Sus scrofa UAP1 (UDP-N-acetylglucosamine pyrophosphorylase 1)

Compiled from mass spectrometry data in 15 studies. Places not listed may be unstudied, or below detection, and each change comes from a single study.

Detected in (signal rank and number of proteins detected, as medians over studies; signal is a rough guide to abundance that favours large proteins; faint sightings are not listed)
* anterior pituitary cells [rank 510 of 6400 (1 study)]
* ileum [rank 460 of 3300 (1 study)]
* pancreas [rank 1000 of 6500 (2 studies, 910 to 1100)]
* endometrium [rank 960 of 5100 (1 study)]
* stomach pylorus [rank 950 of 3000 (1 study)]
* stomach fundus [rank 950 of 2400 (1 study)]
* liver [rank 1600 of 5600 (1 study)]
* airway leukocytes [rank 1300 of 2400 (1 study)]
* cecum [rank 1600 of 3500 (1 study)]
* jejunum [rank 1600 of 3500 (1 study)]
* pancreatic ductal organoids [rank 2500 of 8300 (1 study)]
* longissimus dorsi muscle [rank 2000 of 5100 (1 study)]
* pituitary gland [rank 2200 of 6400 (1 study)]
* breast [rank 1300 of 2200 (1 study)]
* proximal colon [rank 1800 of 3500 (1 study)]
* lung [rank 2500 of 4600 (1 study)]
* lung [rank 2900 of 6100 (1 study)]
* duodenum [rank 2200 of 3500 (1 study)]
* right atrium [rank 3400 of 5200 (1 study)]
* left atrium [rank 3500 of 5200 (1 study)]
* left ventricle [rank 3500 of 5000 (1 study)]

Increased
* Duchenne muscular dystrophy model (DMD exon 52 deletion) vs wild type — skeletal muscle (tibialis cranialis) of 3.5-month-old pigs — 1.9× (n=3)